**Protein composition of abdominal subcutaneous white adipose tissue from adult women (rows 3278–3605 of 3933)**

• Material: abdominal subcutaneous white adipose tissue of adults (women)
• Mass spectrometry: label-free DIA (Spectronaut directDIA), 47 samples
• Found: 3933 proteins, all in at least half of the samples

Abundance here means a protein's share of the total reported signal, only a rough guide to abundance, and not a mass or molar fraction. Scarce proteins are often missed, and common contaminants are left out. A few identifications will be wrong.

| gene name | protein id | abundance (ppm) | detected in |
| --- | --- | --- | --- |
| PHYH | O14832 | 12 | 45/47 |
| PLCG2 | P16885 | 12 | 47/47 |
| CYP20A1 | Q6UW02 | 12 | 39/47 |
| SIN3A | Q96ST3 | 12 | 40/47 |
| DNAJC2 | Q99543 | 12 | 37/47 |
| GGT7 | Q9UJ14 | 12 | 45/47 |
| MFN2 | O95140 | 12 | 47/47 |
| IGBP1 | P78318 | 12 | 40/47 |
| OAS3 | Q9Y6K5 | 12 | 41/47 |
| ALCAM | Q13740 | 12 | 44/47 |
| GGPS1 | O95749 | 12 | 36/47 |
| AP5S1 | Q9NUS5 | 12 | 29/47 |
| LDB3 | O75112 | 12 | 35/47 |
| UBE3A | Q05086 | 12 | 46/47 |
| CHMP1A | Q9HD42 | 12 | 45/47 |
| RBBP9 | O75884 | 12 | 42/47 |
| APP | P05067 | 12 | 46/47 |
| PPP2R2D | Q66LE6 | 12 | 40/47 |
| GRIPAP1 | Q4V328 | 12 | 47/47 |
| THOC2 | Q8NI27 | 12 | 45/47 |
| LTBP2 | Q14767 | 12 | 47/47 |
| XPNPEP3 | Q9NQH7 | 12 | 39/47 |
| RILPL1 | Q5EBL4 | 12 | 37/47 |
| PRG4 | Q92954 | 12 | 46/47 |
| FYCO1 | Q9BQS8 | 12 | 46/47 |
| PRPF4 | O43172 | 12 | 46/47 |
| EDF1 | O60869 | 12 | 46/47 |
| ARHGEF37 | A1IGU5 | 12 | 39/47 |
| CXorf38 | Q8TB03 | 12 | 40/47 |
| KLB | Q86Z14 | 12 | 46/47 |
| GOLGA4 | Q13439 | 12 | 47/47 |
| TMTC3 | Q6ZXV5 | 12 | 47/47 |
| NCSTN | Q92542 | 12 | 45/47 |
| EXOC8 | Q8IYI6 | 12 | 47/47 |
| FAM98A | Q8NCA5 | 12 | 45/47 |
| CHKB | Q9Y259 | 12 | 46/47 |
| GABPA | Q06546 | 12 | 42/47 |
| PDE1B | Q01064 | 12 | 45/47 |
| FGL2 | Q14314 | 12 | 47/47 |
| NHERF1 | O14745 | 12 | 45/47 |
| TP53BP1 | Q12888 | 12 | 40/47 |
| NELFA | Q9H3P2 | 12 | 43/47 |
| GRPEL1 | Q9HAV7 | 12 | 43/47 |
| RNASE3 | P12724 | 12 | 32/47 |
| YLPM1 | P49750 | 12 | 46/47 |
| ARB2A | Q8WUF8 | 12 | 46/47 |
| MCU | Q8NE86 | 12 | 46/47 |
| IPO9 | Q96P70 | 12 | 47/47 |
| ABCF2 | Q9UG63 | 12 | 45/47 |
| BAZ1B | Q9UIG0 | 12 | 42/47 |
| MAN2B1 | O00754 | 12 | 46/47 |
| CPSF7 | Q8N684 | 12 | 40/47 |
| ALDH3B1 | P43353 | 12 | 44/47 |
| DAP3 | P51398 | 12 | 44/47 |
| TBRG4 | Q969Z0 | 12 | 45/47 |
| SEC61B | P60468 | 12 | 47/47 |
| IL16 | Q14005 | 12 | 46/47 |
| PPM1G | O15355 | 11 | 43/47 |
| EML4 | Q9HC35 | 11 | 47/47 |
| UBE3B | Q7Z3V4 | 11 | 47/47 |
| TYK2 | P29597 | 11 | 34/47 |
| TBCD | Q9BTW9 | 11 | 47/47 |
| CCAR1 | Q8IX12 | 11 | 37/47 |
| TMEM120B | A0PK00 | 11 | 32/47 |
| VBP1 | P61758 | 11 | 47/47 |
| VAC14 | Q08AM6 | 11 | 47/47 |
| RALGAPA2 | Q2PPJ7 | 11 | 43/47 |
| RAB12 | Q6IQ22 | 11 | 43/47 |
| CHMP4B | Q9H444 | 11 | 47/47 |
| SLC29A1 | Q99808 | 11 | 46/47 |
| LYAR | Q9NX58 | 11 | 47/47 |
| GOLPH3 | Q9H4A6 | 11 | 44/47 |
| LCN2 | P80188 | 11 | 46/47 |
| TIMM21 | Q9BVV7 | 11 | 45/47 |
| HNRNPH2 | P55795 | 11 | 42/47 |
| ASCC2 | Q9H1I8 | 11 | 27/47 |
| SGTA | O43765 | 11 | 45/47 |
| ATG2B | Q96BY7 | 11 | 44/47 |
| QPRT | Q15274 | 11 | 29/47 |
| MAST3 | O60307 | 11 | 38/47 |
| EPB41L4B | Q9H329 | 11 | 44/47 |
| RPS28 | P62857 | 11 | 47/47 |
| EIF3G | O75821 | 11 | 46/47 |
| LRIG1 | Q96JA1 | 11 | 42/47 |
| ALG2 | Q9H553 | 11 | 47/47 |
| KIAA1671 | Q9BY89 | 11 | 40/47 |
| HFE | Q30201 | 11 | 43/47 |
| MACF1 | H3BPE1 | 11 | 47/47 |
| TRIO | O75962 | 11 | 37/47 |
| SPATA20 | Q8TB22 | 11 | 46/47 |
| FIS1 | Q9Y3D6 | 11 | 46/47 |
| NMRAL1 | Q9HBL8 | 11 | 37/47 |
| UBA2 | Q9UBT2 | 11 | 47/47 |
| UPF2 | Q9HAU5 | 11 | 47/47 |
| VTA1 | Q9NP79 | 11 | 47/47 |
| RMDN2 | Q96LZ7 | 11 | 45/47 |
| ARMCX1 | Q9P291 | 11 | 43/47 |
| AFG2A | Q8NB90 | 11 | 36/47 |
| UBLCP1 | Q8WVY7 | 11 | 41/47 |
| ARPP19 | P56211 | 11 | 46/47 |
| WIPI1 | Q5MNZ9 | 11 | 30/47 |
| TRIM2 | A0A0J9YX34 | 11 | 42/47 |
| RPAP3 | Q9H6T3 | 11 | 45/47 |
| NDUFAF3 | Q9BU61 | 11 | 41/47 |
| SUGT1 | Q9Y2Z0 | 11 | 45/47 |
| RAB3IL1 | Q8TBN0 | 11 | 36/47 |
| STX18 | Q9P2W9 | 11 | 43/47 |
| DHRSX | Q8N5I4 | 11 | 40/47 |
| NAE1 | Q13564 | 11 | 36/47 |
| EMILIN2 | Q9BXX0 | 11 | 47/47 |
| CHAMP1 | Q96JM3 | 11 | 40/47 |
| ZBTB16 | Q05516 | 11 | 41/47 |
| DDHD1 | Q8NEL9 | 11 | 41/47 |
| SIKE1 | Q9BRV8 | 11 | 40/47 |
| ANK2 | A0A5F9ZGS5 | 11 | 47/47 |
| EGLN1 | Q9GZT9 | 11 | 44/47 |
| NUP93 | Q8N1F7 | 11 | 45/47 |
| C4A | P0C0L4 | 11 | 30/47 |
| AMOTL2 | Q9Y2J4 | 11 | 47/47 |
| HLA-DPB1 | P04440 | 10 | 39/47 |
| VAMP8 | Q9BV40 | 10 | 46/47 |
| TLR3 | O15455 | 10 | 45/47 |
| PYCR3 | Q53H96 | 10 | 47/47 |
| RASA4B/RASA4 | C9J798 | 10 | 32/47 |
| QSOX1 | O00391 | 10 | 27/47 |
| CNST | Q6PJW8 | 10 | 44/47 |
| NR3C1 | P04150 | 10 | 47/47 |
| TIMM13 | Q9Y5L4 | 10 | 44/47 |
| PLSCR1 | O15162 | 10 | 44/47 |
| CLPTM1 | O96005 | 10 | 42/47 |
| AASS | Q9UDR5 | 10 | 44/47 |
| VPS51 | Q9UID3 | 10 | 46/47 |
| SVIL | O95425 | 10 | 47/47 |
| CYTH3 | O43739 | 10 | 41/47 |
| EIF2B2 | P49770 | 10 | 47/47 |
| PPP4C | P60510 | 10 | 43/47 |
| ASMTL | O95671 | 10 | 40/47 |
| TAX1BP1 | Q86VP1 | 10 | 41/47 |
| BICD2 | Q8TD16 | 10 | 44/47 |
| PLBD1 | Q6P4A8 | 10 | 30/47 |
| PARP10 | Q53GL7 | 10 | 41/47 |
| AEBP1 | Q8IUX7 | 10 | 30/47 |
| TRAP1 | Q12931 | 10 | 40/47 |
| TREML1 | Q86YW5 | 10 | 38/47 |
| ABAT | P80404 | 10 | 46/47 |
| SUPV3L1 | Q8IYB8 | 10 | 47/47 |
| INTS5 | Q6P9B9 | 10 | 38/47 |
| SRR | Q9GZT4 | 10 | 46/47 |
| RIGI | O95786 | 10 | 37/47 |
| ESRRA | P11474 | 10 | 35/47 |
| FMR1 | Q06787 | 10 | 40/47 |
| IFIT2 | P09913 | 10 | 47/47 |
| NCF1C/NCF1 | A8MVU1 | 10 | 37/47 |
| ZNRF2 | Q8NHG8 | 10 | 45/47 |
| NSUN2 | Q08J23 | 10 | 42/47 |
| ZC3H14 | Q6PJT7 | 10 | 47/47 |
| TRIQK | Q629K1 | 10 | 31/47 |
| MELTF | P08582 | 10 | 36/47 |
| COPG2 | Q9UBF2 | 10 | 35/47 |
| ARHGEF10L | Q9HCE6 | 9.9 | 26/47 |
| LARS2 | Q15031 | 9.9 | 44/47 |
| UBASH3B | Q8TF42 | 9.9 | 37/47 |
| ARHGEF6 | Q15052 | 9.9 | 46/47 |
| DOCK8 | Q8NF50 | 9.9 | 44/47 |
| SCARA5 | Q6ZMJ2 | 9.8 | 47/47 |
| CRYBG3 | Q68DQ2 | 9.8 | 47/47 |
| OXLD1 | Q5BKU9 | 9.8 | 45/47 |
| CAMSAP2 | Q08AD1 | 9.8 | 43/47 |
| SCYL2 | Q6P3W7 | 9.8 | 38/47 |
| PPIL3 | Q9H2H8 | 9.8 | 47/47 |
| MYO5C | Q9NQX4 | 9.8 | 45/47 |
| PHACTR4 | Q8IZ21 | 9.8 | 35/47 |
| TARS2 | Q9BW92 | 9.7 | 43/47 |
| NOTCH3 | Q9UM47 | 9.7 | 38/47 |
| VPS26C | O14972 | 9.7 | 42/47 |
| CDC73 | Q6P1J9 | 9.7 | 42/47 |
| MGP | P08493 | 9.6 | 36/47 |
| CHUK | O15111 | 9.6 | 47/47 |
| PRRC2A | P48634 | 9.6 | 46/47 |
| HERC3 | Q15034 | 9.6 | 36/47 |
| MOCS1 | Q9NZB8 | 9.6 | 38/47 |
| TRAPPC2L | Q9UL33 | 9.6 | 44/47 |
| TBC1D23 | Q9NUY8 | 9.6 | 43/47 |
| PLEKHF1 | Q96S99 | 9.6 | 37/47 |
| AARS2 | Q5JTZ9 | 9.6 | 27/47 |
| APIP | Q96GX9 | 9.6 | 47/47 |
| GIGYF2 | Q6Y7W6 | 9.6 | 43/47 |
| PARP14 | Q460N5 | 9.5 | 39/47 |
| DYNLRB1 | Q9NP97 | 9.5 | 44/47 |
| CIAO3 | Q9H6Q4 | 9.5 | 42/47 |
| BAG5 | Q9UL15 | 9.5 | 47/47 |
| IL6ST | P40189 | 9.5 | 43/47 |
| SLC43A2 | Q8N370 | 9.5 | 45/47 |
| CSRP2 | Q16527 | 9.5 | 37/47 |
| TDRKH | Q9Y2W6 | 9.5 | 33/47 |
| DUSP22 | Q9NRW4 | 9.5 | 44/47 |
| NME6 | O75414 | 9.5 | 45/47 |
| IFIT5 | Q13325 | 9.5 | 45/47 |
| IGLV3-16 | A0A075B6K0 | 9.5 | 41/47 |
| PEA15 | Q15121 | 9.5 | 41/47 |
| MROH1 | Q8NDA8 | 9.4 | 47/47 |
| MTARC2 | Q969Z3 | 9.4 | 44/47 |
| C6 | P13671 | 9.4 | 43/47 |
| PRPF40A | O75400 | 9.4 | 46/47 |
| CCDC93 | Q567U6 | 9.4 | 45/47 |
| PKN2 | Q16513 | 9.4 | 44/47 |
| NFIA | Q12857 | 9.4 | 46/47 |
| ARMCX2 | Q7L311 | 9.3 | 43/47 |
| PCIF1 | Q9H4Z3 | 9.3 | 32/47 |
| ENG | P17813 | 9.3 | 47/47 |
| HSD11B1 | P28845 | 9.3 | 37/47 |
| RING1 | Q06587 | 9.3 | 34/47 |
| ARHGAP5 | Q13017 | 9.3 | 35/47 |
| MT-CYB | P00156 | 9.3 | 34/47 |
| CYP27A1 | Q02318 | 9.3 | 41/47 |
| NCK2 | O43639 | 9.3 | 47/47 |
| SPECC1L | Q69YQ0 | 9.3 | 41/47 |
| RAPH1 | Q70E73 | 9.3 | 46/47 |
| ASRGL1 | Q7L266 | 9.3 | 40/47 |
| MYL4 | P12829 | 9.3 | 38/47 |
| NT5C3A | Q9H0P0 | 9.3 | 47/47 |
| FER | P16591 | 9.3 | 42/47 |
| NDUFS7 | O75251 | 9.2 | 35/47 |
| TTC21B | Q7Z4L5 | 9.2 | 42/47 |
| TAPBPL | Q9BX59 | 9.2 | 47/47 |
| GPC4 | O75487 | 9.2 | 38/47 |
| DDX42 | Q86XP3 | 9.2 | 47/47 |
| TAOK1 | Q7L7X3 | 9.2 | 47/47 |
| BIRC6 | Q9NR09 | 9.1 | 47/47 |
| AOX1 | Q06278 | 9.1 | 42/47 |
| TIMP3 | P35625 | 9.1 | 41/47 |
| MAP2K3 | P46734 | 9.1 | 47/47 |
| WDR81 | Q562E7 | 9.1 | 47/47 |
| SETMAR | Q53H47 | 9.1 | 43/47 |
| GP5 | P40197 | 9 | 43/47 |
| RASGRP2 | Q7LDG7 | 9 | 45/47 |
| PRP4K | Q13523 | 9 | 37/47 |
| DDX18 | Q9NVP1 | 9 | 37/47 |
| HEMK2 | Q9Y5N5 | 9 | 39/47 |
| F8A1 | P23610 | 9 | 45/47 |
| ATXN2 | A0A2R8Y5A6 | 9 | 45/47 |
| ELN | P15502 | 9 | 35/47 |
| NPC2 | P61916 | 9 | 44/47 |
| THTPA | Q9BU02 | 9 | 28/47 |
| U2SURP | O15042 | 9 | 47/47 |
| TACC2 | O95359 | 8.9 | 47/47 |
| VPS13D | Q5THJ4 | 8.9 | 31/47 |
| RINT1 | Q6NUQ1 | 8.9 | 44/47 |
| DIP2C | Q9Y2E4 | 8.9 | 41/47 |
| PHLDB2 | Q86SQ0 | 8.8 | 45/47 |
| RCN2 | Q14257 | 8.8 | 43/47 |
| AFTPH | Q6ULP2 | 8.8 | 41/47 |
| EPM2AIP1 | Q7L775 | 8.8 | 44/47 |
| SRSF9 | Q13242 | 8.7 | 40/47 |
| BAG2 | O95816 | 8.7 | 45/47 |
| INTS1 | Q8N201 | 8.7 | 47/47 |
| PDLIM3 | Q53GG5 | 8.7 | 39/47 |
| SMTN | P53814 | 8.7 | 35/47 |
| KANK1 | Q14678 | 8.7 | 47/47 |
| USE1 | Q9NZ43 | 8.7 | 43/47 |
| FMNL3 | Q8IVF7 | 8.7 | 46/47 |
| TLE3 | A0A0D9SES8 | 8.6 | 41/47 |
| CDC42EP1 | Q00587 | 8.6 | 40/47 |
| NAT1 | P18440 | 8.6 | 25/47 |
| RUFY3 | Q7L099 | 8.6 | 43/47 |
| RGS10 | O43665 | 8.6 | 46/47 |
| SEC61G | P60059 | 8.6 | 47/47 |
| CTTNBP2NL | Q9P2B4 | 8.5 | 33/47 |
| SRPRA | P08240 | 8.5 | 46/47 |
| PRKAG1 | P54619 | 8.5 | 46/47 |
| VMAC | Q2NL98 | 8.5 | 42/47 |
| CROCC | Q5TZA2 | 8.5 | 43/47 |
| MARCHF5 | Q9NX47 | 8.5 | 39/47 |
| ATOX1 | O00244 | 8.5 | 44/47 |
| ZEB2 | O60315 | 8.4 | 42/47 |
| CAMKK2 | Q96RR4 | 8.4 | 47/47 |
| FOLR2 | P14207 | 8.4 | 44/47 |
| SART1 | O43290 | 8.4 | 45/47 |
| NUP107 | P57740 | 8.4 | 47/47 |
| PI4K2A | Q9BTU6 | 8.4 | 44/47 |
| SRSF6 | Q13247 | 8.4 | 47/47 |
| BRWD1 | Q9NSI6 | 8.4 | 34/47 |
| CARS2 | Q9HA77 | 8.4 | 47/47 |
| DUSP12 | Q9UNI6 | 8.3 | 43/47 |
| SVEP1 | Q4LDE5 | 8.3 | 29/47 |
| SLC25A46 | E7EVY2 | 8.3 | 45/47 |
| LUZP1 | Q86V48 | 8.3 | 37/47 |
| GOLGA5 | Q8TBA6 | 8.3 | 45/47 |
| FAIM | Q9NVQ4 | 8.3 | 36/47 |
| RNF123 | Q5XPI4 | 8.3 | 47/47 |
| THOC7 | Q6I9Y2 | 8.2 | 41/47 |
| HECTD1 | Q9ULT8 | 8.2 | 45/47 |
| DYNC1LI1 | Q9Y6G9 | 8.2 | 46/47 |
| CCDC97 | Q96F63 | 8.2 | 43/47 |
| COL8A1 | P27658 | 8.2 | 34/47 |
| ALKBH7 | Q9BT30 | 8.2 | 29/47 |
| MTMR2 | Q13614 | 8.2 | 34/47 |
| GPLD1 | P80108 | 8.1 | 25/47 |
| PCGF5 | Q86SE9 | 8.1 | 44/47 |
| PPFIBP2 | Q8ND30 | 8.1 | 34/47 |
| TRIM4 | Q9C037 | 8 | 35/47 |
| AAMP | Q13685 | 8 | 38/47 |
| STK11IP | Q8N1F8 | 8 | 37/47 |
| WDR44 | Q5JSH3 | 8 | 43/47 |
| MAVS | Q7Z434 | 8 | 42/47 |
| HDAC6 | Q9UBN7 | 8 | 41/47 |
| RIPK1 | Q13546 | 7.9 | 47/47 |
| DDRGK1 | Q96HY6 | 7.9 | 44/47 |
| CNPY2 | Q9Y2B0 | 7.9 | 46/47 |
| MRPL15 | Q9P015 | 7.9 | 36/47 |
| MYO1G | B0I1T2 | 7.9 | 36/47 |
| ARGLU1 | Q9NWB6 | 7.8 | 45/47 |
| FRYL | O94915 | 7.8 | 39/47 |
| MAP2 | P11137 | 7.8 | 43/47 |
| EIF2B4 | Q9UI10 | 7.7 | 24/47 |
| KRT18 | P05783 | 7.7 | 32/47 |
| KIF13B | Q9NQT8 | 7.7 | 46/47 |
| EMC3 | Q9P0I2 | 7.7 | 34/47 |
| RNF14 | Q9UBS8 | 7.7 | 45/47 |
| APOO | Q9BUR5 | 7.7 | 46/47 |
| SIK2 | Q9H0K1 | 7.7 | 33/47 |
| NAA50 | Q9GZZ1 | 7.7 | 47/47 |
| CELF1 | Q92879 | 7.7 | 41/47 |
| MRTFB | Q9ULH7 | 7.7 | 36/47 |
| PLA2G4B/JMJD7 | P0C869 | 7.7 | 38/47 |
| MYH1 | P12882 | 7.7 | 36/47 |
| DEFA1/DEFA3 | P59665 | 7.6 | 30/47 |
| FCHO2 | Q0JRZ9 | 7.6 | 44/47 |